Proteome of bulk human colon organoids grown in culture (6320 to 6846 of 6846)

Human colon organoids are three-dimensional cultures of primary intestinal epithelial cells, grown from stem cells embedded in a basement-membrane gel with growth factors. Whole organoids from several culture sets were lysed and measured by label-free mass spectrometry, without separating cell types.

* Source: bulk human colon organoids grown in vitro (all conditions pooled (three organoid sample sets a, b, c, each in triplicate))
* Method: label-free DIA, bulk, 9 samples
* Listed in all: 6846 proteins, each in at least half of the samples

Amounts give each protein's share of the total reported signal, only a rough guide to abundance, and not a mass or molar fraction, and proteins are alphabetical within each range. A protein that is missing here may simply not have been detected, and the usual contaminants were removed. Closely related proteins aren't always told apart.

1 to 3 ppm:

| gene | protein |
| --- | --- |
| ABCA13 | ATP-binding cassette sub-family A member 13 |
| ABCB10 | ATP-binding cassette sub-family B member 10, mitochondrial |
| ABL1 | Tyrosine-protein kinase ABL1 |
| ACTR6 | Actin-related protein 6 |
| ADH4 | All-trans-retinol dehydrogenase [NAD(+)] ADH4 |
| AFAP1 | Actin filament-associated protein 1 |
| AGAP3 | Arf-GAP with GTPase, ANK repeat and PH domain-containing protein 3 |
| ALDH1A2 | Retinal dehydrogenase 2 |
| ALKBH3 | Alpha-ketoglutarate-dependent dioxygenase alkB homolog 3 |
| ANAPC5 | Anaphase-promoting complex subunit 5 |
| ANKRD26 | Ankyrin repeat domain-containing protein 26 |
| ANKRD40 | Ankyrin repeat domain-containing protein 40 |
| ANO9 | Anoctamin-9 |
| AP1S3 | AP-1 complex subunit sigma-3 |
| APOL1 | Apolipoprotein L1 |
| APTX | Aprataxin |
| ARHGAP45 | Rho GTPase-activating protein 45 |
| ARHGAP6 | Rho GTPase-activating protein 6 |
| ARHGEF28 | Rho guanine nucleotide exchange factor 28 |
| ARL6IP6 | ADP-ribosylation factor-like protein 6-interacting protein 6 |
| ARNT | Aryl hydrocarbon receptor nuclear translocator |
| ARSD | Arylsulfatase D |
| ATAD2 | ATPase family AAA domain-containing protein 2 |
| ATF3 | Cyclic AMP-dependent transcription factor ATF-3 |
| ATM | Serine-protein kinase ATM |
| ATP11A | Phospholipid-transporting ATPase IH |
| ATP12A | Potassium-transporting ATPase alpha chain 2 |
| ATP1A2 | Sodium/potassium-transporting ATPase subunit alpha-2 |
| ATP6V0A2 | V-type proton ATPase 116 kDa subunit a 2 |
| ATP7A | Copper-transporting ATPase 1 |
| ATXN1 | Ataxin-1 |
| BCL2L12 | Bcl-2-like protein 12 |
| BCS1L | Mitochondrial chaperone BCS1 |
| BEST4 | Bestrophin-4 |
| BGN | Biglycan |
| BICRA | BRD4-interacting chromatin-remodeling complex-associated protein |
| BLTP1 | Bridge-like lipid transfer protein family member 1 |
| BRD1 | Bromodomain-containing protein 1 |
| BTNL8 | Butyrophilin-like protein 8 |
| C11orf52 | Uncharacterized protein C11orf52 |
| C1orf43 | Protein C1orf43 |
| C2CD2L | Phospholipid transfer protein C2CD2L |
| C2orf76 | UPF0538 protein C2orf76 |
| CABIN1 | Calcineurin-binding protein cabin-1 |
| CACUL1 | CDK2-associated and cullin domain-containing protein 1 |
| CALD1 | Caldesmon |
| CARD10 | Caspase recruitment domain-containing protein 10 |
| CASP1 | Caspase-1 |
| CASP9 | Caspase-9 |
| CBR4 | 3-oxoacyl-[acyl-carrier-protein] reductase |
| CCDC92 | Coiled-coil domain-containing protein 92 |
| CCM2 | Cerebral cavernous malformations 2 protein |
| CCNDBP1 | Cyclin-D1-binding protein 1 |
| CCNYL1 | Cyclin-Y-like protein 1 |
| CCSER2 | Serine-rich coiled-coil domain-containing protein 2 |
| CD320 | CD320 antigen |
| CDH11 | Cadherin-11 |
| CDKAL1 | Threonylcarbamoyladenosine tRNA methylthiotransferase |
| CDKN1C | Cyclin-dependent kinase inhibitor 1C |
| CDKN2D | Cyclin-dependent kinase 4 inhibitor D |
| CEP128 | Centrosomal protein of 128 kDa |
| CEP250 | Centrosome-associated protein CEP250 |
| CFAP92 | Isoform of Q9ULG3, Uncharacterized protein CFAP92 |
| CFAP97 | Cilia- and flagella-associated protein 97 |
| CHAF1A | Chromatin assembly factor 1 subunit A |
| CHD7 | Chromodomain-helicase-DNA-binding protein 7 |
| CHFR | E3 ubiquitin-protein ligase CHFR |
| CHUK | Inhibitor of nuclear factor kappa-B kinase subunit alpha |
| CLASRP | CLK4-associating serine/arginine rich protein |
| CLDN2 | Claudin-2 |
| CLDND1 | Claudin domain-containing protein 1 |
| CMIP | C-Maf-inducing protein |
| CMTR1 | Cap-specific mRNA (nucleoside-2'-O-)-methyltransferase 1 |
| CNKSR1 | Connector enhancer of kinase suppressor of ras 1 |
| CNNM3 | Metal transporter CNNM3 |
| CNTFR | Ciliary neurotrophic factor receptor subunit alpha |
| COMTD1 | Catechol O-methyltransferase domain-containing protein 1 |
| COX11 | Cytochrome c oxidase assembly protein COX11, mitochondrial |
| CPEB4 | Cytoplasmic polyadenylation element-binding protein 4 |
| CPTP | Ceramide-1-phosphate transfer protein |
| CRBN | Protein cereblon |
| CREB3L1 | Cyclic AMP-responsive element-binding protein 3-like protein 1 |
| CSPP1 | Centrosome and spindle pole-associated protein 1 |
| CTIF | CBP80/20-dependent translation initiation factor |
| CTU1 | Cytoplasmic tRNA 2-thiolation protein 1 |
| CUEDC2 | CUE domain-containing protein 2 |
| CXXC1 | CXXC-type zinc finger protein 1 |
| CYB5R4 | Cytochrome b5 reductase 4 |
| DAAM1 | Disheveled-associated activator of morphogenesis 1 |
| DCAF6 | DDB1- and CUL4-associated factor 6 |
| DDX55 | ATP-dependent RNA helicase DDX55 |
| DDX59 | Probable ATP-dependent RNA helicase DDX59 |
| DERL1 | Derlin-1 |
| DFFB | DNA fragmentation factor subunit beta |
| DGCR8 | Microprocessor complex subunit DGCR8 |
| DGKQ | Diacylglycerol kinase theta |
| DGKZ | Diacylglycerol kinase zeta |
| DHODH | Dihydroorotate dehydrogenase (quinone), mitochondrial |
| DHRS3 | Short-chain dehydrogenase/reductase 3 |
| DHX57 | Putative ATP-dependent RNA helicase DHX57 |
| DIPK2A | Divergent protein kinase domain 2A |
| DIS3L | DIS3-like exonuclease 1 |
| DLG5 | Disks large homolog 5 |
| DMAC1 | Distal membrane-arm assembly complex protein 1 |
| DNAJC15 | DnaJ homolog subfamily C member 15 |
| DOK1 | Docking protein 1 |
| DOT1L | Histone-lysine N-methyltransferase, H3 lysine-79 specific |
| DPH1 | 2-(3-amino-3-carboxypropyl)histidine synthase subunit 1 |
| DPY19L1 | Isoform of Q2PZI1, Probable C-mannosyltransferase DPY19L1 |
| DPYS | Dihydropyrimidinase |
| DQX1 | ATP-dependent RNA helicase homolog DQX1 |
| DSN1 | Kinetochore-associated protein DSN1 homolog |
| DTWD2 | tRNA-uridine aminocarboxypropyltransferase 2 |
| DTX2 | Probable E3 ubiquitin-protein ligase DTX2 |
| DUS1L | tRNA-dihydrouridine(16/17) synthase [NAD(P)(+)]-like |
| DUS2 | tRNA-dihydrouridine(20) synthase [NAD(P)+]-like |
| EDEM2 | ER degradation-enhancing alpha-mannosidase-like protein 2 |
| ELL | RNA polymerase II elongation factor ELL |
| EMSY | BRCA2-interacting transcriptional repressor EMSY |
| ENO3 | Beta-enolase |
| ENPP1 | Ectonucleotide pyrophosphatase/phosphodiesterase family member 1 |
| EP400 | E1A-binding protein p400 |
| EPB41L3 | Band 4.1-like protein 3 |
| ERAL1 | GTPase Era, mitochondrial |
| ERCC1 | DNA excision repair protein ERCC-1 |
| ERCC2 | General transcription and DNA repair factor IIH helicase subunit XPD |
| ESRRA | Steroid hormone receptor ERR1 |
| EVI2B | Protein EVI2B |
| EXOG | Nuclease EXOG, mitochondrial |
| EYA3 | Protein phosphatase EYA3 |
| FAM193B | Protein FAM193B |
| FAM89B | Leucine repeat adapter protein 25 |
| FAM8A1 | Protein FAM8A1 |
| FASTKD5 | FAST kinase domain-containing protein 5, mitochondrial |
| FBXL18 | F-box/LRR-repeat protein 18 |
| FBXO3 | F-box only protein 3 |
| FBXW11 | F-box/WD repeat-containing protein 11 |
| FGGY | FGGY carbohydrate kinase domain-containing protein |
| FHL1 | Four and a half LIM domains protein 1 |
| FLCN | Folliculin |
| FMNL2 | Formin-like protein 2 |
| GAL | Galanin peptides |
| GALNT8 | Probable polypeptide N-acetylgalactosaminyltransferase 8 |
| GDAP2 | Ganglioside-induced differentiation-associated protein 2 |
| GDPGP1 | GDP-D-glucose phosphorylase 1 |
| GGA2 | ADP-ribosylation factor-binding protein GGA2 |
| GLIPR2 | Golgi-associated plant pathogenesis-related protein 1 |
| GNB1L | Guanine nucleotide-binding protein subunit beta-like protein 1 |
| GNG2 | Guanine nucleotide-binding protein G(I)/G(S)/G(O) subunit gamma-2 |
| GPD1 | Glycerol-3-phosphate dehydrogenase [NAD(+)], cytoplasmic |
| GRAMD2B | GRAM domain-containing protein 2B |
| GRK6 | G protein-coupled receptor kinase 6 |
| GRPEL2 | GrpE protein homolog 2, mitochondrial |
| GSDMA | Gasdermin-A |
| GSDME | Gasdermin-E |
| GSTCD | Glutathione S-transferase C-terminal domain-containing protein |
| GSTT2/GSTT2B | Glutathione S-transferase theta-2 |
| GUCY1A1 | Guanylate cyclase soluble subunit alpha-1 |
| HAUS3 | HAUS augmin-like complex subunit 3 |
| HLA-E | HLA class I histocompatibility antigen, alpha chain E |
| HLA-F | HLA class I histocompatibility antigen, alpha chain F |
| HMBOX1 | Homeobox-containing protein 1 |
| HMCES | Abasic site processing protein HMCES |
| HMGCR | 3-hydroxy-3-methylglutaryl-coenzyme A reductase |
| HMGXB4 | HMG domain-containing protein 4 |
| HOXA13 | Homeobox protein Hox-A13 |
| HOXB9 | Homeobox protein Hox-B9 |
| HPS6 | BLOC-2 complex member HPS6 |
| HSD17B7 | 3-keto-steroid reductase/17-beta-hydroxysteroid dehydrogenase 7 |
| HSPA12A | Heat shock 70 kDa protein 12A |
| IBTK | Inhibitor of Bruton tyrosine kinase |
| ICAM1 | Intercellular adhesion molecule 1 |
| IFI30 | Gamma-interferon-inducible lysosomal thiol reductase |
| IFRD2 | Interferon-related developmental regulator 2 |
| IGF1R | Insulin-like growth factor 1 receptor |
| IKBKB | Inhibitor of nuclear factor kappa-B kinase subunit beta |
| IL37 | Interleukin-37 |
| INO80C | INO80 complex subunit C |
| INTS2 | Integrator complex subunit 2 |
| INTS7 | Integrator complex subunit 7 |
| IP6K1 | Inositol hexakisphosphate kinase 1 |
| IPMK | Inositol polyphosphate multikinase |
| IPO8 | Importin-8 |
| IRAK1 | Interleukin-1 receptor-associated kinase 1 |
| ISCA1 | Iron-sulfur cluster assembly 1 homolog, mitochondrial |
| IYD | Iodotyrosine deiodinase 1 |
| KANSL1 | KAT8 regulatory NSL complex subunit 1 |
| KATNA1 | Katanin p60 ATPase-containing subunit A1 |
| KCTD18 | BTB/POZ domain-containing protein KCTD18 |
| KDM1B | Lysine-specific histone demethylase 2 |
| KDM4C | Lysine-specific demethylase 4C |
| KDM5A | Lysine-specific demethylase 5A |
| KHDC4 | KH homology domain-containing protein 4 |
| KIAA0513 | Uncharacterized protein KIAA0513 |
| KIF14 | Kinesin-like protein KIF14 |
| KIF20B | Kinesin-like protein KIF20B |
| KIFAP3 | Kinesin-associated protein 3 |
| KIFC1 | Kinesin-like protein KIFC1 |
| KLHDC4 | Kelch domain-containing protein 4 |
| KMT2D | Histone-lysine N-methyltransferase 2D |
| KNTC1 | Kinetochore-associated protein 1 |
| KTI12 | Protein KTI12 homolog |
| LARS2 | Leucine--tRNA ligase, mitochondrial |
| LDB1 | LIM domain-binding protein 1 |
| LDLRAP1 | Low density lipoprotein receptor adapter protein 1 |
| LIN9 | Protein lin-9 homolog |
| LIPE | Hormone-sensitive lipase |
| LMBRD2 | G-protein coupled receptor-associated protein LMBRD2 |
| LONP2 | Lon protease homolog 2, peroxisomal |
| LPCAT1 | Lysophosphatidylcholine acyltransferase 1 |
| LRRC75A | Leucine-rich repeat-containing protein 75A |
| LTN1 | E3 ubiquitin-protein ligase listerin |
| LYRM2 | LYR motif-containing protein 2 |
| MACIR | Macrophage immunometabolism regulator |
| MAEA | E3 ubiquitin-protein transferase MAEA |
| MAGED1 | Melanoma-associated antigen D1 |
| MALSU1 | Mitochondrial assembly of ribosomal large subunit protein 1 |
| MAML3 | Mastermind-like protein 3 |
| MAN1A2 | Mannosyl-oligosaccharide 1,2-alpha-mannosidase IB |
| MANBAL | Protein MANBAL |
| MAP2 | Microtubule-associated protein 2 |
| MAP2K7 | Dual specificity mitogen-activated protein kinase kinase 7 |
| MAP3K2 | Mitogen-activated protein kinase kinase kinase 2 |
| MAP4K3 | Mitogen-activated protein kinase kinase kinase kinase 3 |
| MAP4K4 | Mitogen-activated protein kinase kinase kinase kinase 4 |
| MAP4K5 | Mitogen-activated protein kinase kinase kinase kinase 5 |
| MAPKAP1 | Target of rapamycin complex 2 subunit MAPKAP1 |
| MARK3 | MAP/microtubule affinity-regulating kinase 3 |
| MBNL2 | Isoform of Q5VZF2, Muscleblind-like protein 2 |
| MCC | Colorectal mutant cancer protein |
| MCTP2 | Multiple C2 and transmembrane domain-containing protein 2 |
| ME3 | NADP-dependent malic enzyme, mitochondrial |
| MECOM | Histone-lysine N-methyltransferase MECOM |
| MED14 | Mediator of RNA polymerase II transcription subunit 14 |
| MED18 | Mediator of RNA polymerase II transcription subunit 18 |
| MED23 | Mediator of RNA polymerase II transcription subunit 23 |
| METTL15 | 12S rRNA N(4)-cytidine methyltransferase METTL15 |
| METTL2B | tRNA N(3)-cytidine methyltransferase METTL2B |
| METTL5 | rRNA N(6)-adenosine-methyltransferase METTL5 |
| MEX3C | RNA-binding E3 ubiquitin-protein ligase MEX3C |
| MEX3D | RNA-binding protein MEX3D |
| MFN1 | Mitofusin-1 |
| MGA | MAX gene-associated protein |
| MIF4GD | MIF4G domain-containing protein |
| MITD1 | MIT domain-containing protein 1 |
| MKLN1 | Muskelin |
| MLH1 | DNA mismatch repair protein Mlh1 |
| MLX | Max-like protein X |
| MMGT1 | ER membrane protein complex subunit 5 |
| MORF4L1 | Mortality factor 4-like protein 1 |
| MOSPD2 | Motile sperm domain-containing protein 2 |
| MRPS17 | Small ribosomal subunit protein uS17m |
| MRPS21 | Small ribosomal subunit protein bS21m |
| MTMR14 | Phosphatidylinositol-3,5-bisphosphate 3-phosphatase MTMR14 |
| MTMR9 | Myotubularin-related protein 9 |
| MTRR | Methionine synthase reductase |
| MXRA7 | Matrix-remodeling-associated protein 7 |
| MYADM | Myeloid-associated differentiation marker |
| MYRIP | Rab effector MyRIP |
| NAA16 | N-alpha-acetyltransferase 16, NatA auxiliary subunit |
| NAA80 | N-alpha-acetyltransferase 80 |
| NAALADL2 | Inactive N-acetylated-alpha-linked acidic dipeptidase-like protein 2 |
| NAB1 | NGFI-A-binding protein 1 |
| NAV1 | Neuron navigator 1 |
| NCAPG2 | Condensin-2 complex subunit G2 |
| NCDN | Neurochondrin |
| NCR3LG1 | Natural cytotoxicity triggering receptor 3 ligand 1 |
| NDUFA11 | NADH dehydrogenase [ubiquinone] 1 alpha subcomplex subunit 11 |
| NFIX | Nuclear factor 1 X-type |
| NFRKB | Nuclear factor related to kappa-B-binding protein |
| NHEJ1 | Non-homologous end-joining factor 1 |
| NME7 | Nucleoside diphosphate kinase homolog 7 |
| NOPCHAP1 | NOP protein chaperone 1 |
| NPL | N-acetylneuraminate lyase |
| NRP2 | Neuropilin-2 |
| NSL1 | Kinetochore-associated protein NSL1 homolog |
| NSMCE3 | Non-structural maintenance of chromosomes element 3 homolog |
| NT5C3B | 7-methylguanosine phosphate-specific 5'-nucleotidase |
| NVL | Nuclear valosin-containing protein-like |
| NXN | Nucleoredoxin |
| NXPE1 | NXPE family member 1 |
| ODF2 | Outer dense fiber protein 2 |
| ODR4 | Protein odr-4 homolog |
| ORC5 | Origin recognition complex subunit 5 |
| ORMDL3 | ORM1-like protein 3 |
| PANK1 | Pantothenate kinase 1 |
| PCID2 | PCI domain-containing protein 2 |
| PDCD2 | Programmed cell death protein 2 |
| PEG10 | Retrotransposon-derived protein PEG10 |
| PEX13 | Peroxisomal membrane protein PEX13 |
| PHETA1 | Sesquipedalian-1 |
| PIBF1 | Progesterone-induced-blocking factor 1 |
| PIGK | GPI-anchor transamidase |
| PIGT | GPI-anchor transamidase component PIGT |
| PIK3CA | Phosphatidylinositol 4,5-bisphosphate 3-kinase catalytic subunit alpha isoform |
| PIK3CB | Phosphatidylinositol 4,5-bisphosphate 3-kinase catalytic subunit beta isoform |
| PIK3IP1 | Phosphoinositide-3-kinase-interacting protein 1 |
| PIP5K1A | Phosphatidylinositol 4-phosphate 5-kinase type-1 alpha |
| PKN1 | Serine/threonine-protein kinase N1 |
| PLA2G3 | Group 3 secretory phospholipase A2 |
| PLA2G4A | Cytosolic phospholipase A2 |
| PLEKHA2 | Pleckstrin homology domain-containing family A member 2 |
| PLPP1 | Phospholipid phosphatase 1 |
| PMS2CL | Protein PMS2CL |
| POLR1B | DNA-directed RNA polymerase I subunit RPA2 |
| POLR3C | DNA-directed RNA polymerase III subunit RPC3 |
| PPIP5K1 | Inositol hexakisphosphate and diphosphoinositol-pentakisphosphate kinase 1 |
| PPM1H | Protein phosphatase 1H |
| PPP2R2D | Serine/threonine-protein phosphatase 2A 55 kDa regulatory subunit B delta isoform |
| PPTC7 | Protein phosphatase PTC7 homolog |
| PRELID3B | PRELI domain containing protein 3B |
| PRKCA | Protein kinase C alpha type |
| PRMT7 | Protein arginine N-methyltransferase 7 |
| PRNP | Major prion protein |
| PRR5 | Proline-rich protein 5 |
| PSD3 | PH and SEC7 domain-containing protein 3 |
| PSTPIP2 | Proline-serine-threonine phosphatase-interacting protein 2 |
| PTPN13 | Tyrosine-protein phosphatase non-receptor type 13 |
| PTPN18 | Tyrosine-protein phosphatase non-receptor type 18 |
| PTPN3 | Tyrosine-protein phosphatase non-receptor type 3 |
| PXK | PX domain-containing protein kinase-like protein |
| R3HDM1 | R3H domain-containing protein 1 |
| RAB12 | Ras-related protein Rab-12 |
| RAB19 | Ras-related protein Rab-19 |
| RAB28 | Ras-related protein Rab-28 |
| RAB3B | Ras-related protein Rab-3B |
| RAD9A | Cell cycle checkpoint control protein RAD9A |
| RALGPS2 | Ras-specific guanine nucleotide-releasing factor RalGPS2 |
| RAPGEF1 | Rap guanine nucleotide exchange factor 1 |
| RBBP8 | DNA endonuclease RBBP8 |
| RBPJ | Recombining binding protein suppressor of hairless |
| RCCD1 | RCC1 domain-containing protein 1 |
| RDH11 | Retinol dehydrogenase 11 |
| REEP4 | Receptor expression-enhancing protein 4 |
| RELB | Transcription factor RelB |
| REPIN1 | DNA-binding protein REPIN1 |
| RFC3 | Replication factor C subunit 3 |
| RGPD5 | RANBP2-like and GRIP domain-containing protein 5/6 |
| RIOK2 | Serine/threonine-protein kinase RIO2 |
| RNASEH2B | Ribonuclease H2 subunit B |
| RNASEL | 2-5A-dependent ribonuclease |
| RND3 | Rho-related GTP-binding protein RhoE |
| RNF10 | E3 ubiquitin-protein ligase RNF10 |
| RNF13 | E3 ubiquitin-protein ligase RNF13 |
| RNF168 | E3 ubiquitin-protein ligase RNF168 |
| RPS6KB2 | Ribosomal protein S6 kinase beta-2 |
| RTKN | Rhotekin |
| RTL8C | Retrotransposon Gag-like protein 8C |
| RUNX1 | Runt-related transcription factor 1 |
| RXRA | Retinoic acid receptor RXR-alpha |
| SAMD12 | Sterile alpha motif domain-containing protein 12 |
| SASH1 | SAM and SH3 domain-containing protein 1 |
| SAV1 | Protein salvador homolog 1 |
| SDCCAG8 | Serologically defined colon cancer antigen 8 |
| SDR39U1 | Epimerase family protein SDR39U1 |
| SELENOT | Thioredoxin reductase-like selenoprotein T |
| SEMA4D | Semaphorin-4D |
| SENP1 | Sentrin-specific protease 1 |
| SENP8 | Sentrin-specific protease 8 |
| SETX | Probable helicase senataxin |
| SFXN5 | Sideroflexin-5 |
| SH3RF2 | E3 ubiquitin-protein ligase SH3RF2 |
| SHKBP1 | SH3KBP1-binding protein 1 |
| SIRT1 | NAD-dependent protein deacetylase sirtuin-1 |
| SKA3 | Spindle and kinetochore-associated protein 3 |
| SKI | Ski oncogene |
| SLC38A5 | Sodium-coupled neutral amino acid transporter 5 |
| SLC39A11 | Zinc transporter ZIP11 |
| SLC41A3 | Solute carrier family 41 member 3 |
| SLC44A3 | Choline transporter-like protein 3 |
| SLC5A1 | Sodium/glucose cotransporter 1 |
| SLC5A6 | Sodium-dependent multivitamin transporter |
| SLC67A1 | Solute carrier family 67 member A1 |
| SLCO2B1 | Solute carrier organic anion transporter family member 2B1 |
| SMAD1 | Mothers against decapentaplegic homolog 1 |
| SMCR8 | Guanine nucleotide exchange protein SMCR8 |
| SMG8 | Nonsense-mediated mRNA decay factor SMG8 |
| SMIM12 | Small integral membrane protein 12 |
| SMYD3 | Histone-lysine N-methyltransferase SMYD3 |
| SNX11 | Sorting nexin-11 |
| SNX29 | Sorting nexin-29 |
| SOAT1 | Sterol O-acyltransferase 1 |
| SOWAHD | Ankyrin repeat domain-containing protein SOWAHD |
| SOX13 | Transcription factor SOX-13 |
| SPATS2 | Spermatogenesis-associated serine-rich protein 2 |
| SPG7 | Mitochondrial inner membrane m-AAA protease component paraplegin |
| SPHK2 | Sphingosine kinase 2 |
| SPINDOC | Spindlin interactor and repressor of chromatin-binding protein |
| SSBP3 | Single-stranded DNA-binding protein 3 |
| STIM2 | Stromal interaction molecule 2 |
| STK17B | Serine/threonine-protein kinase 17B |
| STK32C | Serine/threonine-protein kinase 32C |
| STXBP4 | Syntaxin-binding protein 4 |
| SULT1E1 | Sulfotransferase 1E1 |
| SUPT7L | STAGA complex 65 subunit gamma |
| SYT7 | Synaptotagmin-7 |
| TAB3 | TGF-beta-activated kinase 1 and MAP3K7-binding protein 3 |
| TAF4 | Transcription initiation factor TFIID subunit 4 |
| TAF6 | Transcription initiation factor TFIID subunit 6 |
| TAF6L | TAF6-like RNA polymerase II p300/CBP-associated factor-associated factor 65 kDa subunit 6L |
| TAF8 | Transcription initiation factor TFIID subunit 8 |
| TARBP1 | tRNA (guanosine(18)-2'-O)-methyltransferase TARBP1 |
| TASOR2 | Protein TASOR 2 |
| TASP1 | Threonine aspartase 1 |
| TATDN3 | Deoxyribonuclease TATDN3 |
| TBP | TATA-box-binding protein |
| TCEAL1 | Transcription elongation factor A protein-like 1 |
| TELO2 | Telomere length regulation protein TEL2 homolog |
| TFAP4 | Transcription factor AP-4 |
| TGFBR2 | TGF-beta receptor type-2 |
| THBS3 | Thrombospondin-3 |
| TIMELESS | Protein timeless homolog |
| TIMP3 | Metalloproteinase inhibitor 3 |
| TINAG | Tubulointerstitial nephritis antigen |
| TK1 | Thymidine kinase, cytosolic |
| TM7SF2 | Delta(14)-sterol reductase TM7SF2 |
| TMEM120A | Transmembrane protein 120A |
| TMEM128 | Transmembrane protein 128 |
| TMEM192 | Transmembrane protein 192 |
| TMEM205 | Transmembrane protein 205 |
| TMEM245 | Transmembrane protein 245 |
| TMEM54 | Transmembrane protein 54 |
| TNK1 | Non-receptor tyrosine-protein kinase TNK1 |
| TNS2 | Tensin-2 |
| TONSL | Tonsoku-like protein |
| TOP3B | DNA topoisomerase 3-beta-1 |
| TPBG | Trophoblast glycoprotein |
| TRABD2A | Metalloprotease TIKI1 |
| TRAF3 | TNF receptor-associated factor 3 |
| TRAF7 | E3 ubiquitin-protein ligase TRAF7 |
| TRIM32 | E3 ubiquitin-protein ligase TRIM32 |
| TRIM38 | E3 ubiquitin-protein ligase TRIM38 |
| TRMT61B | tRNA (adenine(58)-N(1))-methyltransferase, mitochondrial |
| TTC17 | Tetratricopeptide repeat protein 17 |
| TTC33 | Tetratricopeptide repeat protein 33 |
| TTC9 | Tetratricopeptide repeat protein 9A |
| TTPA | Alpha-tocopherol transfer protein |
| TUBA3C | Tubulin alpha-3C chain |
| TUBGCP4 | Gamma-tubulin complex component 4 |
| TYRO3 | Tyrosine-protein kinase receptor TYRO3 |
| UBE2J2 | Ubiquitin-conjugating enzyme E2 J2 |
| UBXN2B | UBX domain-containing protein 2B |
| UNC13D | Protein unc-13 homolog D |
| UNG | Uracil-DNA glycosylase |
| UPRT | Uracil phosphoribosyltransferase homolog |
| USP28 | Ubiquitin carboxyl-terminal hydrolase 28 |
| USP34 | Ubiquitin carboxyl-terminal hydrolase 34 |
| USP36 | Ubiquitin carboxyl-terminal hydrolase 36 |
| USP43 | Ubiquitin carboxyl-terminal hydrolase 43 |
| VARS2 | Valine--tRNA ligase, mitochondrial |
| VDR | Vitamin D3 receptor |
| VPS13D | Intermembrane lipid transfer protein VPS13D |
| VPS39 | Vam6/Vps39-like protein |
| VRK2 | Serine/threonine-protein kinase VRK2 |
| VRK3 | Serine/threonine-protein kinase VRK3 |
| WDR41 | WD repeat-containing protein 41 |
| WDR73 | Integrator complex assembly factor WDR73 |
| WDSUB1 | WD repeat, SAM and U-box domain-containing protein 1 |
| WRAP53 | Telomerase Cajal body protein 1 |
| YEATS2 | YEATS domain-containing protein 2 |
| YRDC | Threonylcarbamoyl-AMP synthase |
| ZBED1 | E3 SUMO-protein ligase ZBED1 |
| ZC3H7A | Zinc finger CCCH domain-containing protein 7A |
| ZCRB1 | Zinc finger CCHC-type and RNA-binding motif-containing protein 1 |
| ZFP36 | mRNA decay activator protein ZFP36 |
| ZFYVE1 | Zinc finger FYVE domain-containing protein 1 |
| ZMIZ1 | Zinc finger MIZ domain-containing protein 1 |
| ZMIZ2 | Zinc finger MIZ domain-containing protein 2 |
| ZNF217 | Zinc finger protein 217 |
| ZNF280D | Zinc finger protein 280D |
| ZNF395 | Zinc finger protein 395 |
| ZNF451 | E3 SUMO-protein ligase ZNF451 |
| ZNF507 | Zinc finger protein 507 |
| ZNF574 | Zinc finger protein 574 |
| ZNFX1 | NFX1-type zinc finger-containing protein 1 |
| ZZZ3 | ZZ-type zinc finger-containing protein 3 |

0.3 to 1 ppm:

| symbol | description |
| --- | --- |
| ARHGEF10 | Rho guanine nucleotide exchange factor 10 |
| BRD3 | Bromodomain-containing protein 3 |
| CCDC88A | Girdin |
| CEP41 | Centrosomal protein of 41 kDa |
| CFAP410 | Cilia- and flagella-associated protein 410 |
| CSNK1G2 | Casein kinase I isoform gamma-2 |
| CYLD | Ubiquitin carboxyl-terminal hydrolase CYLD |
| DEGS1 | Sphingolipid delta(4)-desaturase DES1 |
| DSCC1 | Sister chromatid cohesion protein DCC1 |
| DTNA | Dystrobrevin alpha |
| ELF2 | ETS-related transcription factor Elf-2 |
| FGD2 | FYVE, RhoGEF and PH domain-containing protein 2 |
| FNDC3B | Fibronectin type III domain-containing protein 3B |
| GDE1 | Glycerophosphodiester phosphodiesterase 1 |
| GK5 | Glycerol kinase 5 |
| GNA15 | Guanine nucleotide-binding protein subunit alpha-15 |
| GPAT3 | Glycerol-3-phosphate acyltransferase 3 |
| GPN3 | GPN-loop GTPase 3 |
| HAUS7 | HAUS augmin-like complex subunit 7 |
| KIRREL1 | Kin of IRRE-like protein 1 |
| L1RE1 | LINE-1 retrotransposable element ORF1 protein |
| MGST1 | Microsomal glutathione S-transferase 1 |
| MLKL | Mixed lineage kinase domain-like protein |
| MYCBP2 | E3 ubiquitin-protein ligase MYCBP2 |
| NABP2 | SOSS complex subunit B1 |
| NARS2 | Asparaginyl-tRNA synthetase |
| NCOA7 | Nuclear receptor coactivator 7 |
| NUDT8 | Mitochondrial coenzyme A diphosphatase NUDT8 |
| OSBPL7 | Oxysterol-binding protein-related protein 7 |
| OXNAD1 | Oxidoreductase NAD-binding domain-containing protein 1 |
| PASK | PAS domain-containing serine/threonine-protein kinase |
| PIAS2 | E3 SUMO-protein ligase PIAS2 |
| PIP4K2B | Phosphatidylinositol 5-phosphate 4-kinase type-2 beta |
| PLEKHM1 | Pleckstrin homology domain-containing family M member 1 |
| PRB3 | Basic salivary proline-rich protein 3 |
| QSER1 | Glutamine and serine-rich protein 1 |
| RAB17 | Ras-related protein Rab-17 |
| RNF170 | E3 ubiquitin-protein ligase RNF170 |
| SLC7A6 | Y+L amino acid transporter 2 |
| TAF3 | Transcription initiation factor TFIID subunit 3 |
| TGIF1 | Homeobox protein TGIF1 |
| TMEM209 | Transmembrane protein 209 |
| TXNDC11 | Thioredoxin domain-containing protein 11 |
| VWA2 | von Willebrand factor A domain-containing protein 2 |
| WDR54 | WD repeat-containing protein 54 |
| ZFYVE27 | Protrudin |
| ZNF131 | Zinc finger protein 131 |
| ZNF646 | Zinc finger protein 646 |
| ZYG11B | Protein zyg-11 homolog B |

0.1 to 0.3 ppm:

| gene name | description |
| --- | --- |
| CACTIN | Splicing factor Cactin |
| IFITM3 | Interferon-induced transmembrane protein 3 |